# Ephx1 (Epoxide hydrolase 1), Mus musculus (entries 1 to 234 of 468)

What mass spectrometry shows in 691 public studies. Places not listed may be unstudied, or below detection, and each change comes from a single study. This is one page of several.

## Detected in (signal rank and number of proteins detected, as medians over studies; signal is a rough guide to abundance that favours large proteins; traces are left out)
  lymph node fibroblastic reticular cells | no. 18 of 2800 (1 study)
  reprogrammed hepatocytes | no. 61 of 3800 (1 study)
  hepatoma cells | no. 100 of 8600 (1 study)
  superior mesenteric artery | no. 55 of 2400 (1 study)
  brain endothelial cells | no. 67 of 3100 (7 studies, 31 to 130)
  bEnd.3 cells | no. 96 of 5300 (2 studies, 54 to 140)
  podocytes | no. 100 of 5500 (2 studies, 59 to 140)
  forebrain | no. 120 of 7600 (1 study)
  glomeruli | no. 150 of 9700 (1 study)
  pericytes | no. 110 of 5000 (1 study)
  cortico-hippocampal neurons | no. 100 of 3800 (1 study)
  Y1 cells | no. 97 of 3400 (1 study)
  glomerular endothelial cells | no. 120 of 4000 (1 study)
  nucleus pulposus | no. 130 of 4300 (1 study)
  mesangial cells | no. 120 of 3500 (1 study)
  skin fibroblasts | no. 160 of 5400 (1 study)
  cerebral microvessels | no. 100 of 2300 (1 study)
  calvarial osteoblasts | no. 150 of 4800 (1 study)
  spinal cord neural stem cells | no. 170 of 5400 (1 study)
  cortical cultures | no. 160 of 4200 (1 study)
  hepatocytes | no. 170 of 3600 (6 studies, 82 to 960)
  NCU10K cells | no. 180 of 3600 (1 study)
  alveolar type 2 cells | no. 180 of 3700 (1 study)
  cortical astrocytes | no. 190 of 3900 (2 studies, 110 to 280)
  cortical cultures (Mus musculus with Human alphaherpesvirus 1) | no. 210 of 4100 (1 study)
  kidney glomerulus | no. 320 of 8800 (1 study)
  EpH4 cells | no. 140 of 1800 (1 study)
  B cells | no. 280 of 6000 (3 studies, 210 to 530)
  liver | no. 250 of 4500 (96 studies, middle half 160 to 370)
  thoracic aorta | no. 250 of 4400 (2 studies, 220 to 290)
  pulmonary artery smooth muscle cells | no. 180 of 2200 (1 study)
  spleen B cells | no. 310 of 5900 (2 studies, 280 to 340)
  lung endothelial cells | no. 130 of 900 (1 study)
  heart endothelial cells | no. 120 of 820 (1 study)
  aortic root | no. 220 of 2400 (1 study)
  cancer-associated fibroblasts | no. 330 of 5500 (1 study)
  skeletal muscle endothelial cells | no. 130 of 810 (1 study)
  lung fibroblasts | no. 370 of 7100 (1 study)
  submandibular gland | no. 280 of 3900 (1 study)
  lung | no. 330 of 5000 (21 studies, middle half 230 to 540)
  circle of Willis | no. 290 of 4000 (1 study)
  gonadal white adipocytes | no. 410 of 7600 (1 study)
  aortic arch | no. 200 of 1700 (3 studies, 200 to 300)
  hippocampal neurons | no. 420 of 7300 (2 studies, 260 to 570)
  testis | no. 350 of 5100 (8 studies, middle half 250 to 880)
  cortical thymic epithelial cells | no. 280 of 2900 (1 study)
  B16 cells | no. 380 of 5600 (1 study)
  B16-F10 cells | no. 450 of 7400 (1 study)
  tenocytes | no. 420 of 6200 (1 study)
  cornea | no. 170 of 1000 (2 studies, 120 to 220)
  trachea | no. 190 of 1300 (1 study)
  back skin dermis | no. 240 of 1900 (1 study)
  splenic red pulp macrophages | no. 440 of 6400 (1 study)
  skeletal muscle fibers | no. 240 of 1800 (1 study)
  tendon | no. 320 of 3000 (2 studies, 220 to 420)
  mixed forebrain culture | no. 350 of 3300 (1 study)
  peritoneal mast cells | no. 440 of 4700 (1 study)
  aorta | no. 340 of 2800 (6 studies, 190 to 510)
  NIH-3T3 cells | no. 450 of 4600 (8 studies, middle half 260 to 840)
  gonadal adipose tissue | no. 540 of 6400 (1 study)
  liver-recruited macrophages | no. 460 of 4600 (1 study)
  peritoneal macrophages | no. 560 of 6800 (1 study)
  activated B cells | no. 600 of 7800 (2 studies, 300 to 910)
  C2C12 cells | no. 610 of 7200 (1 study)
  cornea (Mus musculus with Homo sapiens) | no. 210 of 830 (1 study)
  ear dermis | no. 330 of 2000 (1 study)
  activated CD4+ T cells | no. 510 of 4600 (2 studies, 400 to 610)
  T cells | no. 600 of 6100 (3 studies, 280 to 4800)
  epididymal white adipose tissue | no. 530 of 4800 (5 studies, 84 to 990)
  liver sinusoidal endothelial cells | no. 630 of 6500 (1 study)
  peritoneal exudate cells | no. 540 of 4700 (1 study)
  3T3-L1 adipocytes | no. 430 of 3000 (1 study)
  primary hepatocytes | no. 560 of 4900 (2 studies, 200 to 920)
  right atrium | no. 590 of 5500 (2 studies, 510 to 670)
  cardiac endothelial cells | no. 370 of 2100 (1 study)
  glomerulus | no. 530 of 4200 (5 studies, 220 to 1900)
  intestinal organoids | no. 560 of 4600 (3 studies, 370 to 640)
  IMG microglial cells | no. 730 of 7700 (2 studies, 660 to 800)
  fibroblasts | no. 670 of 6400 (2 studies, 240 to 1100)
  type II pneumocytes | no. 340 of 1600 (1 study)
  kidney (Mus musculus with Mouse kidney parvovirus) | no. 410 of 2100 (1 study)
  dorsal root ganglion | no. 790 of 7900 (3 studies, 620 to 870)
  astrocytes | no. 740 of 6800 (2 studies, 81 to 1400)
  jejunum | no. 660 of 5400 (3 studies, 530 to 3800)
  middle cerebral artery | no. 300 of 1100 (1 study)
  spleen | no. 760 of 6600 (11 studies, middle half 440 to 1200)
  intestinal smooth muscle | no. 290 of 960 (1 study)
  hippocampal slice culture | no. 410 of 1800 (1 study)
  gastric epithelial cells | no. 640 of 4400 (1 study)
  left atrium | no. 710 of 5300 (2 studies, 560 to 850)
  carotid artery | no. 170 of 300 (1 study)
  naive CD4+ T cells | no. 570 of 3500 (4 studies, 380 to 1000)
  spinal cord stem cell cultures | no. 700 of 4900 (1 study)
  bone marrow-derived dendritic cells (Mus musculus with Murine coronavirus) | no. 510 of 2600 (1 study)
  CD4+ T cells | no. 820 of 6600 (8 studies, middle half 680 to 1600)
  suprachiasmatic nucleus | no. 390 of 1500 (1 study)
  visceral adipose tissue | no. 810 of 6300 (2 studies, 220 to 1400)
  embryonic fibroblasts | no. 780 of 5700 (22 studies, middle half 310 to 1400)
  prostate | no. 590 of 3100 (2 studies, 530 to 640)
  marginal zone B cells | no. 750 of 4900 (1 study)
  splenic marginal zone B cells | no. 750 of 4900 (1 study)
  soleus muscle | no. 700 of 4200 (7 studies, 290 to 1600)
  AML12 cells | no. 700 of 4100 (3 studies, 440 to 710)
  naive CD8+ T cells | no. 760 of 4700 (2 studies, 540 to 980)
  sublingual gland | no. 700 of 3900 (1 study)
  subcutaneous white adipose tissue | no. 880 of 6100 (3 studies, 790 to 1000)
  C2C12 myotubes | no. 700 of 3700 (4 studies, 410 to 1600)
  sciatic nerve | no. 850 of 5500 (6 studies, 720 to 1500)
  gonadal white adipose tissue | no. 380 of 1000 (1 study)
  ovary | no. 990 of 6900 (2 studies, 230 to 1700)
  MEF cells | no. 850 of 5100 (1 study)
  BV-2 cells | no. 790 of 4300 (4 studies, 410 to 3900)
  dorsal root ganglion macrophages | no. 520 of 1900 (1 study)
  MH22a cells | no. 970 of 6300 (1 study)
  MIN6 cells | no. 920 of 5600 (2 studies, 670 to 1200)
  TtT/GF cells | no. 540 of 2000 (1 study)
  diaphragm | no. 970 of 6100 (1 study)
  NSC-34 cells | no. 990 of 6300 (1 study)
  Neuro-2a cells | no. 900 of 5200 (4 studies, 610 to 2600)
  cortex | no. 830 of 4200 (3 studies, 460 to 1900)
  paw skin | no. 1100 of 6900 (2 studies, 810 to 1300)
  stomach | no. 1100 of 7700 (3 studies, 910 to 2100)
  subcutaneous adipose tissue | no. 1000 of 6200 (2 studies, 390 to 1700)
  lung neutrophils | no. 850 of 3800 (1 study)
  large intestine | no. 1200 of 7300 (1 study)
  lacrimal gland | no. 530 of 1500 (1 study)
  primary myoblasts | no. 990 of 5000 (2 studies, 830 to 1100)
  kidney | no. 1000 of 5100 (26 studies, middle half 660 to 1300)
  small mesenteric artery | no. 470 of 1100 (1 study)
  adipose tissue | no. 1200 of 6500 (1 study)
  cultured hippocampal neurons | no. 970 of 4400 (1 study)
  thymus | no. 1300 of 7900 (2 studies, 980 to 1600)
  LM3 cells | no. 1100 of 5800 (1 study)
  colon epithelium (Mus musculus with Citrobacter rodentium) | no. 1200 of 6300 (1 study)
  lymph node T cells | no. 1200 of 7000 (1 study)
  muscle-tendon junction | no. 880 of 3400 (1 study)
  cultured microglia | no. 1300 of 7000 (1 study)
  muscle stem cells | no. 1200 of 5900 (2 studies, 180 to 2200)
  sperm | no. 1000 of 4200 (3 studies, 740 to 1300)
  heart left ventricle | no. 1100 of 4600 (4 studies, 580 to 1500)
  cecum | no. 1000 of 4200 (1 study)
  CT26 cells | no. 730 of 2100 (1 study)
  Hepa 1-6 cells | no. 1300 of 6100 (2 studies, 360 to 2100)
  spinal cord | no. 940 of 3400 (4 studies, 790 to 1500)
  colon | no. 990 of 3700 (10 studies, middle half 860 to 1100)
  pancreas | no. 1400 of 7000 (3 studies, 910 to 1800)
  proximal colon | no. 1300 of 5900 (1 study)
  microglia | no. 1300 of 5600 (10 studies, middle half 900 to 1500)
  N9 microglia | no. 1400 of 6300 (1 study)
  bone marrow-derived macrophages (Mus musculus with Mycobacterium avium) | no. 800 of 2100 (1 study)
  bone marrow-derived macrophages | no. 1200 of 5100 (11 studies, middle half 760 to 1700)
  liver endothelial cells | no. 1100 of 4100 (1 study)
  colon (Mus musculus with Citrobacter rodentium) | no. 1200 of 4700 (1 study)
  Th17 cells | no. 1200 of 4600 (2 studies, 630 to 1800)
  colon epithelial cells | no. 1400 of 5800 (4 studies, 1200 to 1900)
  cardiomyocytes | no. 1100 of 3900 (2 studies, 790 to 1500)
  LLC cells | no. 1300 of 5500 (1 study)
  distal colon | no. 1400 of 6000 (1 study)
  E0771 cells | no. 1400 of 6000 (1 study)
  right ventricle | no. 1300 of 4900 (3 studies, 930 to 1300)
  mammary xenograft tumor (Homo sapiens with Mus musculus) | no. 1700 of 8100 (1 study)
  neural retina | no. 1400 of 5300 (1 study)
  left ventricle | no. 1300 of 4800 (5 studies, 970 to 1700)
  brown adipose tissue | no. 1300 of 4500 (10 studies, middle half 1100 to 1800)
  pancreatic islets | no. 1400 of 5700 (6 studies, 730 to 2700)
  preosteoclasts | no. 1400 of 5600 (1 study)
  primary neurons | no. 1400 of 5000 (2 studies, 120 to 2600)
  heart | no. 1300 of 4200 (26 studies, middle half 1100 to 1700)
  cerebellum | no. 1500 of 5700 (8 studies, middle half 1200 to 3000)
  Th2 cells | no. 1700 of 7200 (2 studies, 1000 to 2300)
  saliva | no. 1000 of 2700 (1 study)
  activated splenocytes | no. 1400 of 5000 (1 study)
  alveolar macrophages | no. 1300 of 4000 (1 study)
  intestine | no. 1400 of 4500 (3 studies, 190 to 1800)
  Pfa1 cells | no. 1300 of 4100 (1 study)
  hippocampal graft (Homo sapiens with Mus musculus) | no. 1800 of 7600 (1 study)
  lung tumor | no. 1500 of 5000 (2 studies, 210 to 2800)
  thalamus | no. 2000 of 8800 (1 study)
  kidney tubules | no. 1600 of 6100 (2 studies, 1600 to 1700)
  peripheral nerve | no. 1200 of 2900 (1 study)
  ileum | no. 1700 of 6100 (1 study)
  skeletal muscle | no. 1300 of 3200 (12 studies, middle half 920 to 1800)
  skin | no. 1100 of 2600 (3 studies, 340 to 1700)
  bone marrow-derived dendritic cells | no. 1200 of 2900 (2 studies, 490 to 2000)
  forepaw | no. 1400 of 3500 (1 study)
  brain | no. 1800 of 5800 (34 studies, middle half 1400 to 2200)
  bone marrow | no. 1600 of 4400 (4 studies, 1500 to 2200)
  heart infarct border zone | no. 1300 of 2900 (1 study)
  ML-1 cells | no. 2100 of 7000 (1 study)
  small intestine | no. 1900 of 6000 (2 studies, 1500 to 2400)
  cortical neurons | no. 1900 of 5500 (6 studies, 340 to 3400)
  gastrocnemius muscle | no. 1500 of 3400 (5 studies, 1200 to 1800)
  striatum | no. 1900 of 5700 (7 studies, 1500 to 4200)
  C2C12 myoblasts | no. 1100 of 1700 (1 study)
  midbrain | no. 1800 of 5100 (1 study)
  intestinal crypts | no. 1600 of 3800 (2 studies, 990 to 2200)
  tibialis anterior muscle | no. 1200 of 2000 (3 studies, 960 to 2000)
  CD8+ T cells | no. 2200 of 6800 (12 studies, middle half 920 to 3200)
  quadriceps muscle | no. 1500 of 3100 (3 studies, 1400 to 2100)
  KPK cells | no. 1600 of 3700 (1 study)
  CLU177 cells | no. 1700 of 4100 (1 study)
  MPC3 cells | no. 1400 of 2500 (1 study)
  monocytic MDSCs | no. 1200 of 1900 (1 study)
  intestinal epithelial cells | no. 2300 of 7300 (1 study)
  hypothalamus | no. 2200 of 6300 (5 studies, 1400 to 2800)
  rectus femoris muscle | no. 1400 of 2700 (1 study)
  RAW264.7 cells | no. 2000 of 5100 (4 studies, 1600 to 2200)
  corpus callosum | no. 2000 of 5100 (2 studies, 1800 to 2300)
  granulosa cells | no. 1600 of 3200 (1 study)
  nucleus accumbens | no. 1700 of 3600 (2 studies, 1200 to 2200)
  hippocampus | no. 1900 of 4500 (35 studies, middle half 1500 to 2300)
  Pfa1 embryonic fibroblasts | no. 1300 of 1900 (1 study)
  cerebral cortex | no. 2300 of 6300 (11 studies, middle half 1800 to 3200)
  GT1-7 cells | no. 1800 of 3700 (1 study)
  muscle | no. 1700 of 3500 (1 study)
  cerebrospinal fluid | no. 1500 of 2800 (1 study)
  small intestine epithelium | no. 1900 of 4200 (2 studies, 540 to 3300)
  triceps brachii muscle | no. 1300 of 2000 (1 study)
  blood myeloid cells | no. 2300 of 6000 (1 study)
  immortalized bone marrow-derived macrophages | no. 2200 of 5100 (3 studies, 1700 to 2800)
  pancreatic ductal adenocarcinoma xenograft (Homo sapiens with Mus musculus) | no. 1600 of 2800 (1 study)
  cecal submucosal edema | no. 1400 of 2100 (1 study)
  prefrontal cortex | no. 2400 of 5600 (4 studies, 1300 to 3300)
  embryonic stem cells | no. 2600 of 6800 (9 studies, middle half 2400 to 3400)
  calvaria | no. 2200 of 4600 (1 study)
  hippocampal CA pyramidal cell layer | no. 2000 of 3800 (1 study)
  Paneth cells (Mus musculus with Salmonella enterica) | no. 2300 of 4600 (1 study)
  pelvis | no. 2700 of 6100 (1 study)
  gastruloids | no. 2500 of 5000 (1 study)
  lung adenocarcinoma cells | no. 2800 of 5500 (1 study)
  ventral tegmental area | no. 2100 of 3200 (1 study)
  immortalized macrophages | no. 2200 of 3400 (2 studies, 1100 to 3300)
  spermatocytes | no. 3200 of 7000 (1 study)
  mIMCD-3 cells | no. 2800 of 5100 (2 studies, 2300 to 3200)